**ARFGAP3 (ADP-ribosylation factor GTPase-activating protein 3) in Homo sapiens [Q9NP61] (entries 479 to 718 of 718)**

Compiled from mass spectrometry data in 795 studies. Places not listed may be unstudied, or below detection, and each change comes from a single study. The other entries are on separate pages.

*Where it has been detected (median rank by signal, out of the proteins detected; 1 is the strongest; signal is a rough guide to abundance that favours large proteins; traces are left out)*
• EOL-1 cells	#3700 of 5900 (1 study)
• T-REx-293 cells	#4100 of 7100 (2 studies, 3400 to 4700)
• skin	#3600 of 5400 (1 study)
• Flp-In 293 cells	#4300 of 7700 (1 study)
• PL-21 cells	#3700 of 5700 (1 study)
• SH-SY5Y cells	#4400 of 8000 (8 studies, middle half 3800 to 4500)
• SKM-1 cells	#3800 of 6000 (1 study)
• H1299 cells	#4300 of 7500 (2 studies, 3800 to 4900)
• Flp-In T-REx 293 cells	#4600 of 8300 (1 study)
• iPSC-derived myoblasts	#3800 of 5700 (1 study)
• cultured adipocytes	#3900 of 6000 (1 study)
• anterior lens capsule	#3800 of 5500 (1 study)
• D283 Med cells	#5100 of 9600 (1 study)
• KM12SM cells	#4300 of 6700 (1 study)
• SK-MEL-147 cells	#4700 of 8000 (1 study)
• neural stem cells	#4800 of 8400 (2 studies, 4400 to 5200)
• MAST109 cells	#4900 of 8700 (1 study)
• ME-1 cells	#4000 of 5800 (1 study)
• colorectal cancer organoids	#4200 of 6200 (3 studies, 1800 to 4300)
• PEO1 cells	#4200 of 6300 (1 study)
• OCI-Ly1 cells	#4800 of 7900 (1 study)
• thoracic aorta	#4500 of 6800 (1 study)
• MFM223 and MDA-MB-231 cells	#4500 of 6900 (1 study)
• HT-29 cells	#5000 of 8300 (4 studies, 1500 to 5300)
• hippocampal graft (Homo sapiens with Mus musculus)	#4800 of 7600 (1 study)
• SK-MEL-2 cells	#5000 of 8000 (1 study)
• TEX cells	#4600 of 6800 (1 study)
• LS1034 cells	#5000 of 7900 (1 study)
• Mast97 cells	#5200 of 8700 (1 study)
• OV231 cells	#4800 of 7200 (1 study)
• KCNR cells	#5500 of 8700 (1 study)

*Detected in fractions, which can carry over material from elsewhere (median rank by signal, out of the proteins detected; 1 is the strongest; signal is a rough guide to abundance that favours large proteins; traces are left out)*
• C91/PL cells, virions (Homo sapiens with Human T-lymphotropic virus 1)	#450 of 2100 (1 study)
• plasma cells, cell surface	#700 of 3500 (1 study)
• seminal plasma, extracellular vesicles	#580 of 2200 (1 study)
• Huh7 cells, cytoplasm	#1000 of 5700 (1 study)
• fibroblasts, cytosol	#1400 of 6100 (1 study)
• PC-3 cells, membranes	#1200 of 4600 (1 study)
• fibroblasts, cytosol (Homo sapiens with Murine respirovirus)	#1400 of 5900 (1 study)
• engineered vascular tissue, soluble extract	#1900 of 8100 (1 study)
• fibroblasts, organelles	#1800 of 6700 (1 study)
• fibroblasts, organelles (Homo sapiens with Murine respirovirus)	#1900 of 6700 (1 study)
• engineered vascular tissue, ECM-enriched extract (guanidine)	#2100 of 7800 (1 study)

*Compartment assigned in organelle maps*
• cytosol	NCI-H727 cells, SGBS adipocytes, SGBS preadipocytes
• nucleus (UniProt gives cytoplasm and Golgi)	Flp-In 293 cells, U2OS cells
• endoplasmic reticulum (UniProt gives cytoplasm and Golgi)	A549 cells

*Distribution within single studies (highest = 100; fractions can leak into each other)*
• prostate cancer cell lines 100, soft tissue cancer cell lines 76, kidney cancer cell lines 73, haematopoietic and lymphoid cancer cell lines 66, down to autonomic ganglia cancer cell lines 33
• HCC1143 cells 100, HCC1419 cells 91, MDA-MB-157 cells 91, SUM149PT cells 72, down to MCF7 cells 40
• SUM185PE cells 100, MDA-MB-468 cells 89, MDA-MB-231 cells 77, HCC2157 cells 76, down to BT-549 cells 24
• foreskin fibroblasts 100, embryoid bodies 44, induced pluripotent stem cells 24
• RKO cells 100, HT-29 cells 77, induced pluripotent stem cells 50
• foreskin fibroblasts 100, embryoid bodies 45, embryonic stem cells 32
• foreskin fibroblasts 100, embryoid bodies 42, embryonic stem cells 36
• SET-2 cells 100, Kasumi-1 cells 95, OCI-AML3 cells 86, OCI-AML2 cells 79, down to HL-60 cells 22
• SK-MEL-1 cells 100, G-361 cells 69, RPMI-7951 cells 67, SH-4 cells 47, down to SK-MEL-3 cells 30
• BE-13 cells 100, PEER cells 71, MOLT-16 cells 66, MOLT-17 cells 59, down to Kasumi-10 cells 9
• BE-13 cells 100, PEER cells 82, MOLT-16 cells 81, P12-ICHIKAWA cells 74, down to NALL-1 cells 28
• COR-L24 cells 100, TT cells 46, SU.86.86 cells 33, KYSE-270 cells 16
• iPSC-derived endothelial cells 100, HUVEC 69, induced pluripotent stem cells 17
• Jurkat cells 100, CAL-33 cells 56, HEK293T cells 54, SK-N-AS cells 34
• RPE1 cells 100, U2OS cells 70, HEK293T cells 38, HCT116 cells 20
• SNU-387 cells 100, PLC/PRF/5 cells 77, Huh7 cells 62, HepG2 cells 56, down to HuH-1 cells 27
• NCI-H1975 cells 100, LPS141 cells 100, A431 cells 98, Jurkat cells 84, down to SK-MEL-2 cells 30
• SW1990 cells 100, HPAC cells 61, AsPC-1 cells 45, PANC-1 cells 36, down to Panc 10.05 cells 17
• SNU-387 cells 100, PLC/PRF/5 cells 77, Huh7 cells 63, HepG2 cells 57, down to PH5CM-LTb1 cells 18
• GIN31 cells 100, GIN8 cells 76, GIN28 cells 43, astrocytes 34
• GIN8 cells membranes 100, GIN31 cells membranes 97, GIN28 cells membranes 78, astrocytes membranes 37
• NOMO-1 cells 100, MOLM-16 cells 91, K562 cells 19
• BT-549 cells 100, MDA-MB-231 cells 100, MCF10A cells 5

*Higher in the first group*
• 22Rv1 prostate cancer cells vs benign RWPE-1 cells, both in MEM [human 22Rv1 prostate cancer cells vs human RWPE-1 benign prostate epithelial cells]: 3.9-fold (n=3)
• EBV infection (14 days) vs uninfected [primary B cells isolated from human peripheral blood and cultured]: 1.3-fold (n=3)
• EBV infection (28 days) vs uninfected [primary B cells isolated from human peripheral blood and cultured]: 1.4-fold (n=3)
• BT-549 triple-negative breast cancer cells vs non-tumorigenic MCF-10A cells [human BT-549 breast cancer cells vs human MCF-10A breast epithelial cells]: 9-fold (n=9)
• RS-35d (20 µM, 24 h) vs DMSO vehicle [human BxPC-3 pancreatic ductal adenocarcinoma cells]: 6.5-fold (n=3)
• SARS-CoV-2 infection (24 h) vs mock [human Calu-3 cells]: 1.3-fold (n=3)
• day 43 vs day 0 of differentiation [human cerebral organoids derived from stem cells]: 1.5-fold (n=4)
• day 70 vs day 0 of differentiation [human cerebral organoids derived from stem cells]: 1.7-fold (n=4)
• day 120 vs day 0 of differentiation [human cerebral organoids derived from stem cells]: 1.8-fold (n=4)
• cortical organoids (IDMA medium) vs undifferentiated iPSCs [10-week cortical organoids differentiated from human induced pluripotent stem cells vs human induced pluripotent stem cells (UCLiOO017-A-1 line)]: 1.6-fold (n=3)
• embryoid bodies vs iPSCs [embryoid bodies differentiated from human hi12 iPSCs vs human hi12 induced pluripotent stem cells]: 1.8-fold (n=3)
• embryoid body differentiation vs undifferentiated stem cells [embryoid bodies differentiated from human H9 embryonic stem cells vs human H9 embryonic stem cells]: 1.4-fold (n=3)
• E326K GCase overexpression vs empty vector [human Flp-In T-REx HEK293 cells inducibly expressing V5-FLAG-tagged GCase or empty vector]: 1.4-fold (n=2)
• L444P GCase overexpression vs empty vector [human Flp-In T-REx HEK293 cells inducibly expressing V5-FLAG-tagged GCase or empty vector]: 1.3-fold (n=2)
• miR-940 overexpression vs control pre-miR transfection [human HT-1080 fibrosarcoma cells]: 1.9-fold (n=4)
• PHD2 and GSTP1 double knockout vs control [human HT29 colorectal cancer cells]: 2.3-fold (n=3)
• dengue virus 2 infection vs mock, in empty-vector control cells [human Huh7.5 hepatoma cells transduced with lentivirus]: 2.6-fold (n=5)
• induced hepatocytes vs iPSCs, both control [induced hepatocytes differentiated from human iPSCs in culture vs human induced pluripotent stem cells]: 4.7-fold (n=5)
• Ngn2-induced neurons (18 days) vs hiPSCs [human hiPSC-derived Ngn2-induced neurons vs human hiPSCs]: 2.3-fold (n=2)
• day 1 vs day 0 of neuronal differentiation [H9 human embryonic stem cells differentiating into induced neurons by NGN2 induction]: 1.5-fold (n=2)
• day 2 vs day 0 of neuronal differentiation [H9 human embryonic stem cells differentiating into induced neurons by NGN2 induction]: 1.9-fold (n=2)
• day 4 vs day 0 of neuronal differentiation [H9 human embryonic stem cells differentiating into induced neurons by NGN2 induction]: 1.8-fold (n=2)
• day 6 vs day 0 of neuronal differentiation [H9 human embryonic stem cells differentiating into induced neurons by NGN2 induction]: 1.6-fold (n=2); this study has 3 more such comparisons
• day 7 of neuronal induction vs undifferentiated iPSCs [human iPSC-derived cells carrying doxycycline-inducible NGN2, cultured feeder-free]: 2.2-fold (n=3)
• day 14 of neuronal induction vs undifferentiated iPSCs [human iPSC-derived cells carrying doxycycline-inducible NGN2, cultured feeder-free]: 1.6-fold (n=3)
• iPSC-derived endothelial cells (day 21) vs undifferentiated iPSCs [human iPSC-derived endothelial cells vs human induced pluripotent stem cells]: 5.8-fold (n=3)
• day 17 of differentiation vs day 0 [human induced pluripotent stem cells differentiated into keratinocytes in culture]: 2.5-fold (n=5)
• day 4 of differentiation vs day 0 iPSCs [human Ff-I01 iPSCs differentiated into hepatocyte-like cells in 2D culture]: 1.4-fold (n=2)
• day 13 of differentiation vs day 0 iPSCs [human Ff-I01 iPSCs differentiated into hepatocyte-like cells in 2D culture]: 1.6-fold (n=3)
• day 17 of differentiation vs day 0 iPSCs [human Ff-I01 iPSCs differentiated into hepatocyte-like cells in 2D culture]: 2-fold (n=2)
• day 21 of differentiation vs day 0 iPSCs [human Ff-I01 iPSCs differentiated into hepatocyte-like cells in 2D culture]: 3.7-fold (n=3)
• basal-out suspension culture vs Matrigel culture, both in differentiation medium for 6 days [human jejunal enteroids derived from adult stem cells]: 1.8-fold (n=4)
• apical-out suspension culture vs Matrigel culture, both in differentiation medium for 6 days [human jejunal enteroids derived from adult stem cells]: 2.8-fold (n=4)
• CTL019 CAR-T cells (3 days) vs no CAR-T cells, non-targeting control [human JeKo-1 mantle cell lymphoma cells with CRISPR activation]: 2-fold (n=3)
• LIN28A overexpression vs empty vector [human K562 cells stably transduced with a lentiviral vector]: 1.3-fold (n=3)
• hepatocellular carcinoma tumor vs adjacent non-tumor tissue [liver tissue from patients with hepatocellular carcinoma]: 1.8-fold (n=124)
• lymphocyte-rich hepatocellular carcinoma vs adjacent normal tissue [formalin-fixed paraffin-embedded liver tissue from patients with hepatocellular carcinoma]: 1.7-fold (n=13)
• severe alcohol-related hepatitis vs healthy liver [RIPA-soluble protein fraction of human liver tissue]: 1.7-fold (n=11)
• LNCaP prostate cancer cells vs benign RWPE-1 cells, both in MEM [human LNCaP prostate cancer cells vs human RWPE-1 benign prostate epithelial cells]: 5-fold (n=3)
• 10 nM R1881 vs ethanol vehicle [human LNCaP cells grown in charcoal-stripped serum medium]: 3.1-fold (n=3)
• lung tumor vs normal tumor-adjacent tissue [lung tissue of non-small cell lung cancer patients]: 1.7-fold (n=25)
• TGF-β1 (10 days) vs untreated [human MCF10A cells]: 1.9-fold (n=2)
• STARD7 shRNA knockdown vs control shRNA [human MCF7 breast cancer cells]: 1.7-fold (n=3)
• palbociclib (7 days) vs DMSO, in serum-containing medium [human MDA-MB-231 breast cancer cells]: 1.3-fold (n=2)
• palbociclib (7 days) vs DMSO, serum-free medium for the last 24 h [human MDA-MB-231 breast cancer cells]: 1.3-fold (n=3)
• palbociclib (7 days) vs DMSO [serum-free culture medium of human MDA-MB-231 breast cancer cells]: 2-fold (n=3)
• MDA-MB-231 triple-negative breast cancer cells vs non-tumorigenic MCF-10A cells [human MDA-MB-231 breast cancer cells vs human MCF-10A breast epithelial cells]: 9-fold (n=9)
• doxycycline-induced EWSR1-FLI1 knockdown vs untreated [human MHH-ES-1 Ewing sarcoma cells with doxycycline-inducible EWSR1-FLI1 shRNA]: 2.2-fold (n=3)
• CAF-induced MDSC vs immature dendritic cells [monocyte-derived myeloid cells from healthy human blood donors]: 1.8-fold (n=3)
• DOT1L inhibitor plus EZH2 inhibitor vs DMSO [human OCI-Ly18 diffuse large B cell lymphoma cells]: 1.5-fold (n=4)
• JWJ-01-306 (5 days) vs DMSO [human pancreatic ductal adenocarcinoma cells]: 1.5-fold (n=3)
• sotorasib plus JWJ-01-306 vs sotorasib alone (5 days) [human pancreatic ductal adenocarcinoma cells]: 1.5-fold (n=3)
• SHP099 vs DMSO [conditioned medium of human pancreatic stellate cells]: 2.5-fold (n=3)
• PC3 prostate cancer cells vs benign RWPE-1 cells, both in MEM [human PC3 prostate cancer cells vs human RWPE-1 benign prostate epithelial cells]: 3.7-fold (n=3)
• β-boswellic acid (50 µM, 48 h) vs untreated [human PC-3 prostate cancer cells]: 1.7-fold (n=3)
• STAU1 knockdown vs control [human RD embryonal rhabdomyosarcoma cells]: 1.7-fold (n=3)
• CTCF degradation by IAA (24 h) vs untreated [human SEM B-cell acute lymphoblastic leukemia cells carrying an auxin-inducible degron on CTCF]: 1.4-fold (n=3)
• CTCF degradation by IAA (48 h) vs untreated [human SEM B-cell acute lymphoblastic leukemia cells carrying an auxin-inducible degron on CTCF]: 1.7-fold (n=3)
• 10 µM TBBPA vs DMSO (8 days) [in vitro differentiated human SGBS adipocytes]: 1.8-fold (n=4)
• 4 days vs 0 min of differentiation [human pluripotent stem cells differentiating into cerebral organoids]: 1.5-fold (n=4)
• 8 days vs 0 min of differentiation [human pluripotent stem cells differentiating into cerebral organoids]: 1.7-fold (n=4)
• acidic pH 6.4 vs pH 7.4, both in hypoxia [human SW1222 colorectal cancer cells]: 1.6-fold (n=3)
• 1 nM R1881 for 14 h vs DMSO [human VCaP prostate cancer cells after 2 days in hormone-deprived medium]: 1.5-fold (n=3)
• 1 nM R1881 for 28 h vs DMSO [human VCaP prostate cancer cells after 2 days in hormone-deprived medium]: 1.7-fold (n=3)

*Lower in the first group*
• PeS-9 (4 µM, 48 h) vs DMSO vehicle [human 22Rv1 prostate cancer cells]: 1.7-fold (n=3)
• PTGES3 CRISPRi knockdown vs control sgRNA [human 22Rv1 prostate cancer cells expressing CRISPRi]: 1.7-fold (n=3)
• SARS-CoV-2 infection vs mock [primary human brain astrocytes cultured from healthy cortical tissue]: 1.4-fold (n=3)
• HIV-1 and SARS-CoV-2 co-infection vs mock [primary human brain astrocytes cultured from healthy cortical tissue]: 1.7-fold (n=3)
• prototypic OROV BeAn infection vs mock [brain organoids derived from human induced pluripotent stem cells]: 2.3-fold (n=3)
• novel reassortant OROV infection vs mock [brain organoids derived from human induced pluripotent stem cells]: 2.2-fold (n=3)
• cortical organoids (BrainPhys medium) vs undifferentiated iPSCs [10-week cortical organoids differentiated from human induced pluripotent stem cells vs human induced pluripotent stem cells (UCLiOO017-A-1 line)]: 1.9-fold (n=3)
• 30 days of differentiation vs undifferentiated stem cells [human neocortex-derived neuroepithelial stem cell cultures]: 1.6-fold (n=3)
• 60 days of differentiation vs undifferentiated stem cells [human neocortex-derived neuroepithelial stem cell cultures]: 3-fold (n=3)
• 90 days of differentiation vs undifferentiated stem cells [human neocortex-derived neuroepithelial stem cell cultures]: 2.2-fold (n=3)
• rosiglitazone vs solvent control [adipocytes differentiated in culture from stromal vascular fraction cells of human subcutaneous adipose tissue]: 1.5-fold (n=7)
• orthochromatic stage vs polychromatophilic stage [FACS-sorted erythroid cells from in vitro differentiation of human CD34+ hematopoietic stem and progenitor cells]: 1.5-fold (n=4)
• neoplastic parenchyma vs histologically healthy acinar parenchyma [microdissected parenchymal regions of pancreas from pancreatic ductal adenocarcinoma patients]: 1.8-fold (n=9)
• cerebral amyloid angiopathy vs non-demented controls (Braak 0-3) [frontal cortex tissue homogenates from human donors]: 1.5-fold (n=5)
• hypoxia (1% O2, 1 week) vs normoxia (21% O2) [human HEK293 wild-type cells]: 1.5-fold (n=3)
• MG132 vs DMSO in complete medium [human HEK293T cells]: 1.5-fold (n=4)
• MG132 vs DMSO in cysteine-free medium [human HEK293T cells]: 1.8-fold (n=4)
• HNF4A DNA-binding domain deletion vs wild type, at day 9 [hepatic progenitor cells (day 9 of differentiation) derived from human embryonic stem cells]: 2.1-fold (n=4)
• follistatin vs untreated [human embryonic stem cell-derived skeletal muscle myotubes (GENEA016 line) differentiated in culture]: 1.9-fold (n=3)
• HCMV infection (72 h) vs mock, in wild-type cells [human HFF-1 foreskin fibroblasts]: 1.8-fold (n=4)
• narciclasine (24 h) vs DMSO [human HMC3 microglial cells]: 1.6-fold (n=3)
• Torin2 (24 h) vs DMSO [human HMC3 microglial cells]: 1.7-fold (n=3)
• PSTK knockout vs wild type [human HT-1080 cells]: 1.6-fold (n=5)
• PSTK knockout vs wild type, both treated with BSO [human HT-1080 cells]: 1.6-fold (n=5)
• iPSC 201B7 vs parental dermal fibroblasts [human induced pluripotent stem cells 201B7 vs human dermal fibroblasts HDF1388 in culture]: 3.5-fold (n=3)
• aneurysm tissue without thrombus vs control aorta [infrarenal abdominal aorta tissue from human adults]: 3.9-fold (n=5)
• day 14 of neuronal differentiation vs undifferentiated iPSCs [human KOLF2.1J iPSCs differentiated into neurons in culture]: 1.8-fold (n=5)
• day 21 of neuronal differentiation vs undifferentiated iPSCs [human KOLF2.1J iPSCs differentiated into neurons in culture]: 2-fold (n=5)
• day 5 vs day 3 of doxycycline-induced NGN3 differentiation [human NGN3-inducible iPSC-derived neurons (NGN3m line) differentiated in culture]: 1.9-fold (n=3)
• HSV-1 (MOI 0.1, 5 days) vs mock infection [human iPSC-derived (KOLF2.1J) neurons differentiated for 21 days]: 1.5-fold (n=3)
• HSV-1 (MOI 1, 5 days) vs mock infection [human iPSC-derived (KOLF2.1J) neurons differentiated for 21 days]: 1.6-fold (n=3)
• chronic BRAF-inhibitor resistant vs parental, both DMSO-treated [human K029A melanoma cells]: 2.6-fold (n=3)
• differentiation day 1 (24 h) vs proliferating myoblasts (day -1) [immortalized human KM155C25 skeletal muscle satellite cells]: 1.4-fold (n=3)
• differentiation day 2 (48 h) vs proliferating myoblasts (day -1) [immortalized human KM155C25 skeletal muscle satellite cells]: 1.4-fold (n=3)
• differentiation day 3 (72 h) vs proliferating myoblasts (day -1) [immortalized human KM155C25 skeletal muscle satellite cells]: 1.3-fold (n=3)
• differentiation day 4 (96 h) vs proliferating myoblasts (day -1) [immortalized human KM155C25 skeletal muscle satellite cells]: 1.4-fold (n=3)
• squamous cell carcinoma vs adenocarcinoma [primary non-small cell lung tumours from patients]: 2.1-fold (n=24)
• CD44 siRNA knockdown vs control [human MDA-MB-468 breast cancer cells]: 1.4-fold (n=3)
• 100 nM crenolanib vs DMSO control [human MOLM-14 acute myeloid leukemia cells]: 1.3-fold (n=3)
• PRLX-93936 (500 nM, 10 h) vs DMSO [human PANC-1 pancreatic cancer cells]: 1.5-fold (n=3)
• acinar cell carcinoma vs normal [formalin-fixed paraffin-embedded pancreas tissue from people]: 3-fold (n=9)
• pancreatic ductal adenocarcinoma vs normal [formalin-fixed paraffin-embedded pancreas tissue from people]: 3.8-fold (n=9)
• day 3 vs day 0 of neuronal induction, 3D culture [human ReNcell neural stem cells differentiated into neurons]: 1.4-fold (n=2)
• day 8 vs day 0 of neuronal induction, 3D culture [human ReNcell neural stem cells differentiated into neurons]: 1.6-fold (n=2)
• day 18 vs day 0 of neuronal induction, 3D culture [human ReNcell neural stem cells differentiated into neurons]: 1.7-fold (n=2)
• differentiation for 10 days vs undifferentiated, wild type [human SH-SY5Y neuroblastoma cells]: 1.6-fold (n=3)
• MZ1-resistant vs parental [human SUM159 breast cancer cells]: 1.6-fold (n=4)
• MVA infection (12 h) vs mock-infected (12 h) [PMA-differentiated human THP-1 macrophages]: 1.4-fold (n=2)
• MVA infection with cytosine arabinoside (12 h) vs mock-infected (12 h) [PMA-differentiated human THP-1 macrophages]: 1.3-fold (n=2)

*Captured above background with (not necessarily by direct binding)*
• mycBirA*-Rab11a vs mycBirA* alone [streptavidin pull-downs from human A2780 ovarian cancer cells expressing mycBirA*]: quantified only in Rab11a (n=4)
• RNA1.2 sense probe vs antisense probe [lncRNA RAP-MS pull-downs from human foreskin fibroblasts lytically infected with HCMV Toledo]: quantified only in RNA1.2 sense (n=2)
• Kir2.1 Δ314-315 mutant BioID vs transmembrane control BioID [BirA*-FLAG bait BioID streptavidin pull-downs from human Flp-In T-REx 293 cells]: 3.9-fold (n=3)
• APEX2-SEC31A vs APEX2 alone, in TECPR2 mutant cells [human 293T cells expressing APEX2 alone or APEX2-tagged ER exit site components]: quantified only in MUT SEC31A (n=4)
• PSMC2-BirA* pull-down vs BirA* alone [streptavidin pull-downs from human HEK293T (Flp-In T-REx 293) cells with tetracycline-induced expression of the biotin ligase BirA*, grown with biotin]: 4.2-fold (n=4)
• TurboID::SQSTM1 pull-down vs TurboID alone [streptavidin pull-downs of biotinylated proteins from human HEK-293T cells transduced with lentiviral constructs]: 3.1-fold (n=4)
• NUDT5 Y74F-3xFlag pull-down vs untagged control pull-down [anti-FLAG pull-downs from human HEK293T cells]: 3.4-fold (n=3, technical repeats)
• wild-type SGTA-BioID2 vs Myc-BioID2 [streptavidin pull-downs of biotinylated proteins from SGTA-knockout human HepG2 cells expressing BioID2 fusions]: 2.7-fold (n=3)
• IRE1α-TurboID vs V5-TurboID control, both with tunicamycin [streptavidin pull-downs of biotinylated proteins from human HMC-1.2 mast cell leukemia cells expressing IRE1α-TurboID vs streptavidin pull-downs of biotinylated proteins from human HMC-1.2 mast cell leukemia cells expressing V5-TurboID]: 2.3-fold (n=3)
• EV RNA-tagged pull-down vs control, 1 h co-incubation [RNA-binding protein pull-downs from human Jurkat T cells co-incubated with EVs from RBE cells]: 2-fold (n=3)
• Kv1.3-TurboID fusion pull-down vs non-TurboID control pull-down [streptavidin pull-downs of biotinylated proteins from human Jurkat T cells]: quantified only in Kv1.3-TurboID (n=3)
• Flag-Tet2CD pull-down vs empty vector pull-down [anti-FLAG pull-downs from human SW620 colon cancer cells]: 2-fold (n=3, technical repeats)
• GFP-VPS4a pull-down vs GFP control pull-down [anti-GFP pull-downs from human U2OS cells]: quantified only in VPS4a bait (n=3)
• MX2-TurboID fusion vs TurboID released from MX2 (T2A control), both infected with HSV-1 [streptavidin pull-downs of biotinylated proteins from human U87-MG cells expressing doxycycline-induced MX2 constructs with TurboID]: 2.4-fold (n=4)

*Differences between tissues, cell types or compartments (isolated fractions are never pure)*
• cancer-associated fibroblasts vs cancer cell lines [Homo sapiens]: 3.4-fold higher (n=3)
• nucleus vs cytosol, resting cells [Homo sapiens CD4+ T cells]: 3.3-fold lower (n=3)
• membrane/organelle fraction vs cytosol, resting cells [Homo sapiens CD4+ T cells]: 1.4-fold lower (n=3)
• cultured fibroblasts vs cultured keratinocytes [Homo sapiens]: 2.7-fold higher (n=5)
• fibroblasts vs iPSCs [Homo sapiens]: 4-fold higher (n=3)
• foreskin fibroblasts vs H9 embryonic stem cells [Homo sapiens]: 3.1-fold higher (n=3)
• foreskin fibroblasts vs HS980 embryonic stem cells [Homo sapiens]: 2.8-fold higher (n=3)
• HepG2 cells vs PH5CH hepatocytes [Homo sapiens]: 1.5-fold higher (n=3)
• HT-29 cells vs iPSCs [Homo sapiens]: 1.5-fold higher (n=3)
• HUVECs vs iPSCs [Homo sapiens]: 3.7-fold higher (n=3)
• nucleus vs whole cell input [human neural stem cells]: 1.7-fold lower (n=4)
• nucleus vs cytosol [human neural stem cells]: 1.7-fold lower (n=4)
• islets vs exocrine tissue, non-pregnant [Homo sapiens]: 1.7-fold lower (n=6)
• RKO cells vs iPSCs [Homo sapiens]: 2-fold higher (n=3)

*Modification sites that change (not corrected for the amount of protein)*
• S143 phosphorylation (Q9NP61): 10% serum (10 min) vs untreated [human BT-474 cells]: 2.9-fold higher (n=4)
• S143 phosphorylation (Q9NP61): 10% serum (10 min) vs untreated [human DLD-1 cells]: 10-fold higher (n=4)
• S143 phosphorylation (Q9NP61): 10% serum (10 min) vs untreated [human HaCaT cells]: 8.6-fold higher (n=4)
• S143 phosphorylation (Q9NP61): 10% serum (10 min) vs untreated [human HepG2 cells]: 2.5-fold higher (n=4)
• S143 phosphorylation (Q9NP61): 10% serum (10 min) vs untreated [human ML-1 cells]: 1.7-fold higher (n=4)
• S212 phosphorylation (Q9NP61): 10% serum (10 min) vs untreated [human cardiac myocytes (HCM) in culture]: 1.8-fold lower (n=4)
• S212 phosphorylation (Q9NP61): USP7 inhibitor (4 h) vs untreated [human retinal pigment epithelial cells]: 1.5-fold higher (n=2)
• S212 phosphorylation (Q9NP61): DYRK1B-SFB overexpression (doxycycline, 36 h) vs DYRK1B control line [human RPE1 epithelial cells]: 2.8-fold higher (n=2)
• S231 phosphorylation (Q9NP61): 30 min anti-IgM stimulation vs unstimulated, both with DMSO solvent [human BL-2 Burkitt lymphoma cells]: 1.5-fold higher (n=2)
• S231 phosphorylation (Q9NP61): vvDD-IL2 vaccinia virus infection vs mock [human PANC-1 pancreatic carcinoma cells]: 1.3-fold lower (n=4)
• S231 phosphorylation (Q9NP61): 4 days vs 0 min of differentiation [human pluripotent stem cells differentiating into cerebral organoids]: 1.7-fold higher (n=4)
• S231 phosphorylation (Q9NP61): 8 days vs 0 min of differentiation [human pluripotent stem cells differentiating into cerebral organoids]: 2.4-fold higher (n=4)
• S331 phosphorylation (Q9NP61): okadaic acid vs untreated [human retinal pigment epithelial cells]: 1.3-fold higher (n=3)
• S331 phosphorylation (Q9NP61): 2 µM rosiglitazone vs solvent control [differentiated human SGBS adipocytes at day 12]: 4-fold lower (n=4)
• S331 phosphorylation (Q9NP61): LB-100 (4 µM, 12 h) vs untreated [human SW-480 colorectal adenocarcinoma cells]: 2.3-fold higher (n=4)
• S428 phosphorylation (Q9NP61): 10% serum (10 min) vs untreated [human BT-474 cells]: 2.7-fold lower (n=4)
• S428 phosphorylation (Q9NP61): 10% serum (10 min) vs untreated [human cardiac myocytes (HCM) in culture]: 2.1-fold lower (n=4)
• S428 phosphorylation (Q9NP61): 10% serum (10 min) vs untreated [human DLD-1 cells]: 2.1-fold lower (n=4)
• S428 phosphorylation (Q9NP61): 10% serum (10 min) vs untreated [human MIA PaCa-2 cells]: 2-fold lower (n=4)
• S428 phosphorylation (Q9NP61): 10% serum (10 min) vs untreated [human ML-1 cells]: 2.6-fold lower (n=4)
• S437 phosphorylation (Q9NP61): 10% serum (10 min) vs untreated [human ML-1 cells]: 7.4-fold lower (n=4)
• S451 phosphorylation (Q9NP61): 10% serum (10 min) vs untreated [human DLD-1 cells]: 11-fold higher (n=4)
• S451 phosphorylation (Q9NP61): 10% serum (10 min) vs untreated [human HaCaT cells]: 11-fold higher (n=4)
• S451 phosphorylation (Q9NP61): 10% serum (10 min) vs untreated [human ML-1 cells]: 8.3-fold higher (n=4)
• S451 phosphorylation (Q9NP61): additional 10% serum (10 min) vs untreated [human SU-DHL-4 cells]: 2.3-fold higher (n=4)
• S451 phosphorylation (Q9NP61): trametinib (1 µM, 2 h) vs DMSO [human WM239a melanoma cells stably expressing BRAF V600E]: 2.8-fold lower (n=4)
• S455 phosphorylation (Q9NP61): 10% serum (10 min) vs untreated [human BT-474 cells]: 16-fold lower (n=4)
• S455 phosphorylation (Q9NP61): USP7 inhibitor (2 h) vs untreated [human retinal pigment epithelial cells]: 1.7-fold higher (n=3)
• S455 phosphorylation (Q9NP61): USP7 inhibitor (4 h) vs untreated [human retinal pigment epithelial cells]: 2.8-fold higher (n=2)
• S455 phosphorylation (Q9NP61): okadaic acid vs untreated [human retinal pigment epithelial cells]: 2.4-fold higher (n=3)
• T508 phosphorylation (Q9NP61): 10% serum (10 min) vs untreated [human BT-474 cells]: 7.7-fold lower (n=4)